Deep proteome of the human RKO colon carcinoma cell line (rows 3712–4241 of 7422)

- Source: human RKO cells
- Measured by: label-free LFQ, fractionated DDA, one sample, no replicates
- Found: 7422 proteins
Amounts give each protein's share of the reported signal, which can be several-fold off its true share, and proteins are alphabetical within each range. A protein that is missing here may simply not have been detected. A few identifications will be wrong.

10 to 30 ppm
gene	description
A8KAL2	Golgin subfamily A member 5
ABCC4	ATP-binding cassette sub-family C member 4
ABCD1	ATP-binding cassette sub-family D member 1
ACBD6	Acyl-CoA-binding domain-containing protein 6
ACP2	Lysosomal acid phosphatase
ACT	Actin-like protein
ADD1	Alpha-adducin
ADIRF	Adipogenesis regulatory factor
AKAP13	A-kinase anchor protein 13
AKAP17A	A-kinase anchor protein 17A
AKAP8L	A-kinase anchor protein 8-like
ALAD	Delta-aminolevulinic acid dehydratase
ALDH6A1	Methylmalonate-semialdehyde/malonate-semialdehyde dehydrogenase [acylating], mitochondrial
ALG2	Alpha-1,3/1,6-mannosyltransferase ALG2
ALG8	Dolichyl pyrophosphate Glc1Man9GlcNAc2 alpha-1,3-glucosyltransferase
ANAPC5	Anaphase-promoting complex subunit 5
ANK2	Ankyrin-2
ANKRD39	Ankyrin repeat domain-containing protein 39
AP1S1	AP-1 complex subunit sigma-1A
AP2S1	AP-2 complex subunit sigma
APLP2	Amyloid beta precursor like protein 2
APOL2	Apolipoprotein L2
APOOL	MICOS complex subunit MIC27
ARFGEF3	Brefeldin A-inhibited guanine nucleotide-exchange protein 3
ARHGEF28	Rho guanine nucleotide exchange factor 28
ARID1B	AT-rich interactive domain-containing protein 1B
ARIH2	E3 ubiquitin-protein ligase ARIH2
ARMC1	Armadillo repeat-containing protein 1
ARMC8	Armadillo repeat-containing protein 8
ARMH3	Armadillo-like helical domain-containing protein 3
ARRB1	Beta-arrestin-1
ASPSCR1	Tether containing UBX domain for GLUT4
ATAD5	ATPase family AAA domain-containing protein 5
ATE1	Arginyl-tRNA--protein transferase 1
ATG16L1	Autophagy-related protein 16-1
ATG2A	Autophagy-related protein 2 homolog A
ATM	Serine-protein kinase ATM
ATP2B4	Plasma membrane calcium-transporting ATPase 4
ATP6AP1	V-type proton ATPase subunit S1
ATPAF1	ATP synthase mitochondrial F1 complex assembly factor 1
ATXN7L3B	Ataxin-7-like protein 3B
AURKA	Aurora kinase A
AVL9	Late secretory pathway protein AVL9 homolog
B3KTS4	cDNA FLJ38665 fis, clone HLUNG2003378, highly similar to Rho guanine nucleotide exchange factor 16
B3KXN9	2-aminoethanethiol dioxygenase
B4E2P4	cDNA FLJ58474, highly similar to Xaa-Pro aminopeptidase 1
BABAM2	BRISC and BRCA1-A complex member 2
BACC1	BPTF-associated chromatin complex component 1
BAG1	BAG family molecular chaperone regulator 1
BCKDHA	2-oxoisovalerate dehydrogenase subunit alpha, mitochondrial
BEND3	BEN domain-containing protein 3
BET1	BET1 homolog
BIRC2	Baculoviral IAP repeat-containing protein 2
BOD1L1	Biorientation of chromosomes in cell division protein 1-like 1
BPHL	Serine hydrolase BPHL
BRD7	Bromodomain-containing protein 7
BRD8	Bromodomain-containing protein 8
BRI3BP	BRI3-binding protein
BUB1	Mitotic checkpoint serine/threonine-protein kinase BUB1
BUD13	BUD13 homolog
C11orf54	Ester hydrolase C11orf54
C15orf40	UPF0235 protein C15orf40
C19orf53	Leydig cell tumor 10 kDa protein homolog
C3UMV2	EWSR1/NFATC2 fusion protein
CAMLG	Guided entry of tail-anchored proteins factor CAMLG
CAMSAP1	Calmodulin-regulated spectrin-associated protein 1
CAMSAP2	Calmodulin-regulated spectrin-associated protein 2
CAPRIN2	Caprin-2
CARNMT1	Carnosine N-methyltransferase
CARS2	Probable cysteine--tRNA ligase, mitochondrial
CASC3	Protein CASC3
CASP7	Caspase-7
CBLL1	E3 ubiquitin-protein ligase Hakai
CCDC137	Coiled-coil domain-containing protein 137
CCDC43	Coiled-coil domain-containing protein 43
CCDC59	Thyroid transcription factor 1-associated protein 26
CCDC88C	Protein Daple
CCDC97	Coiled-coil domain-containing protein 97
CCNB2	G2/mitotic-specific cyclin-B2
CD276	CD276 antigen
CD47	Leukocyte surface antigen CD47
CDC16	Cell division cycle protein 16 homolog
CDC37L1	Hsp90 co-chaperone Cdc37-like 1
CDC45	Cell division control protein 45 homolog
CDCA2	Cell division cycle-associated protein 2
CEP290	Centrosomal protein of 290 kDa
CEP41	Centrosomal protein of 41 kDa
CEP85	Centrosomal protein of 85 kDa
CEP97	Centrosomal protein of 97 kDa
CEPT1	Choline/ethanolaminephosphotransferase 1
CHMP1A	Charged multivesicular body protein 1a
CHMP2A	Charged multivesicular body protein 2a
CHMP2B	Charged multivesicular body protein 2b
CHUK	Inhibitor of nuclear factor kappa-B kinase subunit alpha
CHURC1-FNTB	Protein farnesyltransferase subunit beta
CLIP2	CAP-Gly domain-containing linker protein 2
CLK1	Dual specificity protein kinase CLK1
CLN6	Ceroid-lipofuscinosis neuronal protein 6
CLPTM1L	Lipid scramblase CLPTM1L
CLSPN	Claspin
CNOT10	CCR4-NOT transcription complex subunit 10
CNOT11	CCR4-NOT transcription complex subunit 11
CNOT4	
CNOT6L	CCR4-NOT transcription complex subunit 6-like
CNPY3	Protein canopy homolog 3
COMMD10	COMM domain-containing protein 10
COMMD5	COMM domain-containing protein 5
COMMD8	COMM domain-containing protein 8
COMMD9	COMM domain-containing protein 9
COQ8A	Atypical kinase COQ8A, mitochondrial
COX17	Cytochrome c oxidase copper chaperone
COX6A1	Cytochrome c oxidase subunit 6A1, mitochondrial
CRYBG3	Very large A-kinase anchor protein
CSNK1D	Casein kinase I isoform delta
CSNK1G3	Casein kinase I isoform gamma-3
CST3	Cystatin-C
CUTA	Protein CutA
CWC15	Spliceosome-associated protein CWC15 homolog
CWC25	Pre-mRNA-splicing factor CWC25 homolog
CXXC1	CXXC-type zinc finger protein 1
CYFIP2	Cytoplasmic FMR1-interacting protein 2
DAG1	Dystroglycan 1
DAXX	Death domain-associated protein 6
DCD	Dermcidin
DCP1B	mRNA-decapping enzyme 1B
DCXR	L-xylulose reductase
DDHD1	Phospholipase DDHD1
DDT3	D-dopachrome tautomerase 3
DEF6	Differentially expressed in FDCP 6 homolog
DEGS1	Sphingolipid delta(4)-desaturase DES1
DGCR8	Microprocessor complex subunit DGCR8
DGKA	Diacylglycerol kinase alpha
DHPS	Deoxyhypusine synthase
DLGAP4	Disks large-associated protein 4
DMAP1	DNA methyltransferase 1-associated protein 1
DNAH1	Dynein axonemal heavy chain 1
DNAJC19	Mitochondrial import inner membrane translocase subunit TIM14
DNLZ	DNL-type zinc finger protein
DOP1B	Protein DOP1B
DPCD	Protein DPCD
DPF2	Zinc finger protein ubi-d4
DSCC1	Sister chromatid cohesion protein DCC1
DUSP11	RNA/RNP complex-1-interacting phosphatase
DYNC2H1	Cytoplasmic dynein 2 heavy chain 1
EAPP	E2F-associated phosphoprotein
ECE1	Endothelin-converting enzyme 1
ECT2	Protein ECT2
EEF2K	Eukaryotic elongation factor 2 kinase
EGFR	Epidermal growth factor receptor
EIPR1	EARP and GARP complex-interacting protein 1
ELP5	Elongator complex protein 5
EMC4	ER membrane protein complex subunit 4
EMSY	BRCA2-interacting transcriptional repressor EMSY
ENDOG	Endonuclease G, mitochondrial
ENOPH1	Enolase-phosphatase E1
EOGT	EGF domain-specific O-linked N-acetylglucosamine transferase
EPN1	Epsin-1
ERAP1	Endoplasmic reticulum aminopeptidase 1
ERCC1	DNA excision repair protein ERCC-1
ERCC5	DNA excision repair protein ERCC-5
ERI1	3'-5' exoribonuclease 1
ESPL1	Separin
EXOC6B	Exocyst complex component 6B
EYA3	Protein phosphatase EYA3
FAM169A	Soluble lamin-associated protein of 75 kDa
FAM20B	Glycosaminoglycan xylosylkinase
FAM241A	Uncharacterized protein FAM241A
FAR1	Fatty acyl-CoA reductase 1
FASTKD1	FAST kinase domain-containing protein 1, mitochondrial
FBXO3	F-box only protein 3
FBXO7	F-box only protein 7
FCHO2	F-BAR domain only protein 2
FHIP2A	FHF complex subunit HOOK interacting protein 2A
FKBP9	Peptidyl-prolyl cis-trans isomerase FKBP9
FLYWCH1	FLYWCH-type zinc finger-containing protein 1
FMNL2	Formin-like protein 2
FMNL3	Formin-like protein 3
FNBP1L	Formin-binding protein 1-like
FNBP4	Formin-binding protein 4
FOCAD	Focadhesin
FTSJ1	tRNA (cytidine(32)/guanosine(34)-2'-O)-methyltransferase
FUCA2	Plasma alpha-L-fucosidase
FYTTD1	UAP56-interacting factor
GCSH	Glycine cleavage system H protein, mitochondrial
GDAP1	Ganglioside-induced differentiation-associated protein 1
GEMIN2	Gem-associated protein 2
GFER	FAD-linked sulfhydryl oxidase ALR
GIGYF1	GRB10-interacting GYF protein 1
GLE1	mRNA export factor GLE1
GLMN	Glomulin
GLTP	Glycolipid transfer protein
GNPAT	Dihydroxyacetone phosphate acyltransferase
GOLM2	Protein GOLM2
GOLPH3	Golgi phosphoprotein 3
GOLPH3L	Golgi phosphoprotein 3-like
GPAT4	Glycerol-3-phosphate acyltransferase 4
GPATCH11	G patch domain-containing protein 11
GPN1	GPN-loop GTPase 1
GPR107	Protein GPR107
GSPT2	Eukaryotic peptide chain release factor GTP-binding subunit ERF3B
GTF2A1	Transcription initiation factor IIA subunit 1
GTF2H3	General transcription factor IIH subunit 3
GTSE1	G2 and S phase-expressed protein 1
H3-3A/H3-5	Histone H3.3
HABP4	Intracellular hyaluronan-binding protein 4
HARS2	Histidine--tRNA ligase, mitochondrial
HAUS3	HAUS augmin-like complex subunit 3
HAUS5	HAUS augmin-like complex subunit 5
HAUS7	HAUS augmin-like complex subunit 7
HAX1	HCLS1-associated protein X-1
hCG_1994888	Guanine nucleotide-binding protein subunit gamma
HDAC4	Histone deacetylase 4
HECTD3	E3 ubiquitin-protein ligase HECTD3
HINT3	Adenosine 5'-monophosphoramidase HINT3
HMGN4	High mobility group nucleosome-binding domain-containing protein 4
HPS3	BLOC-2 complex member HPS3
HS1BP3	HCLS1-binding protein 3
HSCB	Iron-sulfur cluster co-chaperone protein HscB
HSP90AA4P	Putative heat shock protein HSP 90-alpha A4
HSPA1L	Heat shock 70 kDa protein 1-like
IFRD2	Interferon-related developmental regulator 2
IFT25	Intraflagellar transport protein 25 homolog
INTS10	Integrator complex subunit 10
INTS14	Integrator complex subunit 14
INTS5	Integrator complex subunit 5
IRF5	Interferon regulatory factor 5
ISCA1	Iron-sulfur cluster assembly 1 homolog, mitochondrial
ISG20L2	Interferon-stimulated 20 kDa exonuclease-like 2
ITSN2	Intersectin-2
JUNB	Transcription factor JunB
KANSL3	KAT8 regulatory NSL complex subunit 3
KAT7	Histone acetyltransferase KAT7
KATNB1	Katanin p80 WD40 repeat-containing subunit B1
KDELR1	ER lumen protein-retaining receptor 1
KIAA1143	Uncharacterized protein KIAA1143
KIAA1210	Acrosomal protein KIAA1210
KIF13B	Kinesin-like protein KIF13B
KIF7	Kinesin-like protein KIF7
KIFAP3	Kinesin-associated protein 3
KLC4	Kinesin light chain 4
KRT2	Keratin, type II cytoskeletal 2 epidermal
LONP2	Lon protease homolog 2, peroxisomal
LRCH3	DISP complex protein LRCH3
LRRC16A	LRRC16A protein
LYSMD2	LysM and putative peptidoglycan-binding domain-containing protein 2
MAEA	E3 ubiquitin-protein transferase MAEA
MALSU1	Mitochondrial assembly of ribosomal large subunit protein 1
MALT1	Mucosa-associated lymphoid tissue lymphoma translocation protein 1
MAP2K7	Dual specificity mitogen-activated protein kinase kinase 7
MAP7	Ensconsin
MAP7D3	MAP7 domain-containing protein 3
MAPK8	Mitogen-activated protein kinase
MARCHF5	E3 ubiquitin-protein ligase MARCHF5
MBD2	Methyl-CpG-binding domain protein 2
MCRIP2	MAPK regulated corepressor interacting protein 2
MED16	Mediator of RNA polymerase II transcription subunit 16
MED24	Mediator of RNA polymerase II transcription subunit 24
METTL2B	tRNA N(3)-cytidine methyltransferase METTL2B
MGAT4A	Alpha-1,3-mannosyl-glycoprotein 4-beta-N-acetylglucosaminyltransferase A
MGST3	Glutathione S-transferase 3, mitochondrial
MIER1	Mesoderm induction early response protein 1
MMTAG2	Multiple myeloma tumor-associated protein 2
MPHOSPH6	M-phase phosphoprotein 6
MRPL18	Large ribosomal subunit protein uL18m
MRPL32	Large ribosomal subunit protein bL32m
MRPL55	Large ribosomal subunit protein mL55
MRPL57	Large ribosomal subunit protein mL63
MRPS11	Small ribosomal subunit protein uS11m
MRPS18C	Small ribosomal subunit protein bS18m
MRS2	Magnesium transporter MRS2 homolog, mitochondrial
MTERF3	Transcription termination factor 3, mitochondrial
MTIF2	Translation initiation factor IF-2, mitochondrial
MTMR2	Phosphatidylinositol-3,5-bisphosphate 3-phosphatase MTMR2
MTMR6	Phosphatidylinositol-3,5-bisphosphate 3-phosphatase MTMR6
MVD	Diphosphomevalonate decarboxylase
MYADM	Myeloid-associated differentiation marker
MYO1E	Unconventional myosin-Ie
NAA16	N-alpha-acetyltransferase 16, NatA auxiliary subunit
NAA30	N-alpha-acetyltransferase 30
NAB2	NGFI-A-binding protein 2
NADSYN1	Glutamine-dependent NAD(+) synthetase
NBAS	NBAS subunit of NRZ tethering complex
NCBP2AS2	Protein NCBP2AS2
NCBP3	Nuclear cap-binding protein subunit 3
NDOR1	NADPH-dependent diflavin oxidoreductase 1
NDUFB7	NADH dehydrogenase [ubiquinone] 1 beta subcomplex subunit 7
NDUFB8	NADH dehydrogenase [ubiquinone] 1 beta subcomplex subunit 8, mitochondrial
NEK7	Serine/threonine-protein kinase Nek7
NEU1	Sialidase-1
NEURL4	Neuralized-like protein 4
NFIA	Nuclear factor 1 A-type
NFKBIB	NF-kappa-B inhibitor beta
NFRKB	Nuclear factor related to kappa-B-binding protein
NFXL1	NF-X1-type zinc finger protein NFXL1
NISCH	Nischarin
NMI	N-myc-interactor
NMRAL1	NmrA-like family domain-containing protein 1
NOA1	Nitric oxide-associated protein 1
NSMCE3	Non-structural maintenance of chromosomes element 3 homolog
NUDT11	Diphosphoinositol polyphosphate phosphohydrolase 3-beta
NUDT15	Nucleotide triphosphate diphosphatase NUDT15
NUDT16L1	Tudor-interacting repair regulator protein
OPTN	Optineurin
ORMDL2	ORM1-like protein 2
OSBPL9	Oxysterol-binding protein-related protein 9
OSTF1	Osteoclast-stimulating factor 1
OTUD7B	OTU domain-containing protein 7B
OXNAD1	Oxidoreductase NAD-binding domain-containing protein 1
OXR1	Oxidation resistance protein 1
PAPSS2	Bifunctional 3'-phosphoadenosine 5'-phosphosulfate synthase 2
PARG	Poly(ADP-ribose) glycohydrolase
PARP14	Protein mono-ADP-ribosyltransferase PARP14
PCLAF	PCNA-associated factor
PDLIM2	PDZ and LIM domain protein 2
PDXP	Chronophin
PEF1	Peflin
PHACTR4	Phosphatase and actin regulator 4
PHF8	Histone lysine demethylase PHF8
PI4KB	Phosphatidylinositol 4-kinase beta
PIK3C3	Phosphatidylinositol 3-kinase catalytic subunit type 3
PINX1	PIN2/TERF1-interacting telomerase inhibitor 1
PIP4K2B	Phosphatidylinositol 5-phosphate 4-kinase type-2 beta
PKMYT1	Membrane-associated tyrosine- and threonine-specific cdc2-inhibitory kinase
PKN1	Serine/threonine-protein kinase N1
PKN3	Serine/threonine-protein kinase N3
PKP2	Plakophilin-2
PLCH1	1-phosphatidylinositol 4,5-bisphosphate phosphodiesterase eta-1
PLGRKT	Plasminogen receptor (KT)
PLXNA1	Plexin-A1
POGLUT2	Protein O-glucosyltransferase 2
POGLUT3	Protein O-glucosyltransferase 3
POLG	DNA polymerase subunit gamma-1
POLR2D	DNA-directed RNA polymerase II subunit RPB4
POLR2I	DNA-directed RNA polymerase II subunit RPB9
POLR2M	DNA-directed RNA polymerase II subunit GRINL1A, isoforms 4/5
POLR3C	DNA-directed RNA polymerase III subunit RPC3
POLR3F	DNA-directed RNA polymerase III subunit RPC6
POMP	Proteasome maturation protein
PPM1B	Protein phosphatase 1B
PPP1R11	E3 ubiquitin-protein ligase PPP1R11
PPP1R12C	Protein phosphatase 1 regulatory subunit 12C
PPP2R5C	Serine/threonine-protein phosphatase 2A 56 kDa regulatory subunit gamma isoform
PPT1	Palmitoyl-protein thioesterase 1
PRCC	Proline-rich protein PRCC
PRCP	Lysosomal Pro-X carboxypeptidase
PRKAG1	5'-AMP-activated protein kinase subunit gamma-1
PRKAR1B	cAMP-dependent protein kinase type I-beta regulatory subunit
PRKD2	Serine/threonine-protein kinase D2
PRKRIP1	PRKR-interacting protein 1
PRMT3	Protein arginine N-methyltransferase 3
PRPF18	Pre-mRNA-splicing factor 18
PRPF38B	Pre-mRNA-splicing factor 38B
PRRC1	Protein PRRC1
PRXL2A	Peroxiredoxin-like 2A
PTCD1	Pentatricopeptide repeat-containing protein 1, mitochondrial
PTDSS1	Phosphatidylserine synthase 1
PTPN2	Tyrosine-protein phosphatase non-receptor type 2
PTPRF	Receptor-type tyrosine-protein phosphatase F
PVR	Poliovirus receptor
Q5U0L9	Homer protein homolog 3
QRSL1	Glutamyl-tRNA(Gln) amidotransferase subunit A, mitochondrial
RAB24	Ras-related protein Rab-24
RAB5A	Ras-related protein Rab-5A
RAB5B	Ras-related protein Rab-5B
RAB8B	Ras-related protein Rab-8B
RAB9A	Ras-related protein Rab-9A
RABIF	Guanine nucleotide exchange factor MSS4
RAD54B	DNA repair and recombination protein RAD54B
RALB	Ras-related protein Ral-B
RALGAPB	Ral GTPase-activating protein subunit beta
RANBP10	Ran-binding protein 10
RASA3	Ras GTPase-activating protein 3
RB1CC1	RB1-inducible coiled-coil protein 1
RBL1	Retinoblastoma-like protein 1
RBM33	RNA-binding protein 33
RBM38	RNA-binding protein 38
RBX1	E3 ubiquitin-protein ligase RBX1
RDH14	Retinol dehydrogenase 14
RECQL4	ATP-dependent DNA helicase Q4
REEP4	Receptor expression-enhancing protein 4
RFX1	MHC class II regulatory factor RFX1
RICTOR	Rapamycin-insensitive companion of mTOR
RINT1	RAD50-interacting protein 1
RIOK2	Serine/threonine-protein kinase RIO2
RNASEH2C	Ribonuclease H2 subunit C
RNF113A	E3 ubiquitin-protein ligase RNF113A
RNF181	E3 ubiquitin-protein ligase RNF181
RPP38	Ribonuclease P protein subunit p38
RPS6KB1	Ribosomal protein S6 kinase beta-1
RPS6KB2	Ribosomal protein S6 kinase beta-2
RPTOR	Regulatory-associated protein of mTOR
RPUSD3	Mitochondrial mRNA pseudouridine synthase RPUSD3
RRAGA	Ras-related GTP-binding protein A
RRAGC/RRAGD	Ras-related GTP-binding protein C
RRP36	Ribosomal RNA processing protein 36 homolog
RSBN1L	Lysine-specific demethylase RSBN1L
SAMD1	Sterile alpha motif domain-containing protein 1
SARM1	NAD(+) hydrolase SARM1
SATB2	DNA-binding protein SATB
SCAMP4	Secretory carrier-associated membrane protein 4
SDSL	Serine dehydratase-like
SETD1A	Histone-lysine N-methyltransferase SETD1A
SH3D19	SH3 domain-containing protein 19
SH3PXD2B	SH3 and PX domain-containing protein 2B
SHKBP1	SH3KBP1-binding protein 1
SIN3B	Paired amphipathic helix protein Sin3b
SIRT1	NAD-dependent protein deacetylase sirtuin-1
SKA3	Spindle and kinetochore-associated protein 3
SKIC3	Superkiller complex protein 3
SLC12A4	Solute carrier family 12 member 4
SLC30A1	Proton-coupled zinc antiporter SLC30A1
SLC30A9	
SLC35B2	Adenosine 3'-phospho 5'-phosphosulfate transporter 1
SLC39A10	Zinc transporter ZIP10
SLC7A1	High affinity cationic amino acid transporter 1
SLIT1	Slit homolog 1 protein
SLU7	Pre-mRNA-splicing factor SLU7
SMAD2	Mothers against decapentaplegic homolog 2
SMAP1	Stromal membrane-associated protein 1
SMARCA2	SWI/SNF-related matrix-associated actin-dependent regulator of chromatin subfamily A member 2
SMARCD1	SWI/SNF-related matrix-associated actin-dependent regulator of chromatin subfamily D member 1
SMC5	Structural maintenance of chromosomes protein 5
SMC6	Structural maintenance of chromosomes protein 6
SMG6	Telomerase-binding protein EST1A
SMN1	Survival motor neuron protein
SNAPC4	snRNA-activating protein complex subunit 4
SNX17	Sorting nexin-17
SNX4	Sorting nexin-4
SOAT1	Sterol O-acyltransferase 1
SPATS2	Spermatogenesis-associated serine-rich protein 2
SPCS1	Signal peptidase complex subunit 1
SPIN1	Spindlin-1
SPINDOC	Spindlin interactor and repressor of chromatin-binding protein
SRSF4	Serine/arginine-rich splicing factor 4
SSH3	Protein phosphatase Slingshot homolog 3
STAG1	Cohesin subunit SA-1
STAMBPL1	AMSH-like protease
STARD7	StAR-related lipid transfer protein 7, mitochondrial
STK38L	Serine/threonine-protein kinase 38-like
STX10	Syntaxin-10
SUPT4H1	Transcription elongation factor SPT4
TAF2	Transcription initiation factor TFIID subunit 2
TAF7	Transcription initiation factor TFIID subunit 7
TAF9	Transcription initiation factor TFIID subunit 9
TAMM41	Phosphatidate cytidylyltransferase, mitochondrial
TANGO6	Transport and Golgi organization protein 6 homolog
TAOK3	Serine/threonine-protein kinase TAO3
TBC1D23	TBC1 domain family member 23
TDP1	Tyrosyl-DNA phosphodiesterase 1
TDP2	Tyrosyl-DNA phosphodiesterase 2
TDRD7	Tudor domain-containing protein 7
TENT4B	Terminal nucleotidyltransferase 4B
TERF2	Telomeric repeat-binding factor 2
TFB1M	Dimethyladenosine transferase 1, mitochondrial
TFCP2	Alpha-globin transcription factor CP2
TGFB1I1	Transforming growth factor beta-1-induced transcript 1 protein
THADA	tRNA (32-2'-O)-methyltransferase regulator THADA
THAP4	Peroxynitrite isomerase THAP4
THOC7	THO complex subunit 7
THTPA	Thiamine-triphosphatase
TJAP1	Tight junction-associated protein 1
TMED1	Transmembrane emp24 domain-containing protein 1
TMEM11	Transmembrane protein 11, mitochondrial
TMEM161A	Transmembrane protein 161A
TMEM192	Transmembrane protein 192
TMEM30A	Cell cycle control protein 50A
TMEM38B	Trimeric intracellular cation channel type B
TMEM87A	Transmembrane protein 87A
TOMM6	Mitochondrial import receptor subunit TOM6 homolog
TOR1B	Torsin-1B
TOR3A	Torsin-3A
TOX4	TOX high mobility group box family member 4
TRABD	TraB domain-containing protein
TRAF6	TNF receptor-associated factor 6
TRAPPC5	Trafficking protein particle complex subunit 5
TRIM27	Zinc finger protein RFP
TRIO	Triple functional domain protein
TRIT1	tRNA dimethylallyltransferase
TRMU	Mitochondrial tRNA-specific 2-thiouridylase 1
TSEN2	tRNA-splicing endonuclease subunit Sen2
TTC38	Tetratricopeptide repeat protein 38
TTC39C	Tetratricopeptide repeat protein 39C
TTF1	Transcription termination factor 1
TUBA8	Tubulin alpha-8 chain
TXNL4A	Thioredoxin-like protein 4A
TXNRD2	Thioredoxin reductase 2, mitochondrial
UBE2G1	Ubiquitin-conjugating enzyme E2 G1
UBE2J1	Ubiquitin-conjugating enzyme E2 J1
UBP1	Upstream-binding protein 1
UQCC1	Ubiquinol-cytochrome c reductase complex assembly factor 1
URI1	Unconventional prefoldin RPB5 interactor 1
USP1	Ubiquitin carboxyl-terminal hydrolase 1
USP11	Ubiquitin carboxyl-terminal hydrolase 11
USP16	Ubiquitin carboxyl-terminal hydrolase 16
USP22	Ubiquitin carboxyl-terminal hydrolase 22
USP28	Ubiquitin carboxyl-terminal hydrolase 28
USP34	Ubiquitin carboxyl-terminal hydrolase 34
UTP23	rRNA-processing protein UTP23 homolog
VIPAS39	Spermatogenesis-defective protein 39 homolog
VPS13A	Intermembrane lipid transfer protein VPS13A
VPS36	Vacuolar protein-sorting-associated protein 36
VPS37A	Vacuolar protein sorting-associated protein 37A
VPS37B	Vacuolar protein sorting-associated protein 37B
VPS50	Syndetin
WDR81	WD repeat-containing protein 81
WDR91	WD repeat-containing protein 91
WIPF2	WAS/WASL-interacting protein family member 2
WIPI2	WD repeat domain phosphoinositide-interacting protein 2
WNK2	Serine/threonine-protein kinase WNK2
WWP2	NEDD4-like E3 ubiquitin-protein ligase WWP2
XIAP	E3 ubiquitin-protein ligase XIAP
YAP1	Transcriptional coactivator YAP1
YEATS4	YEATS domain-containing protein 4
YIPF5	Protein YIPF5
YIPF6	Protein YIPF6
YTHDC2	3'-5' RNA helicase YTHDC2
ZC3HAV1L	Zinc finger CCCH-type antiviral protein 1-like
ZCCHC3	Zinc finger CCHC domain-containing protein 3
ZFP36L1	mRNA decay activator protein ZFP36L1
ZFP36L2	mRNA decay activator protein ZFP36L2
ZFPL1	Zinc finger protein-like 1
ZFX	Zinc finger X-chromosomal protein
ZMYM3	Zinc finger MYM-type protein 3
ZNF24	Zinc finger protein 24
ZNF280C	Zinc finger protein 280C
ZNF451	E3 SUMO-protein ligase ZNF451
ZNF629	Zinc finger protein 629
ZNF830	Zinc finger protein 830
ZNHIT6	Box C/D snoRNA protein 1
ZWINT	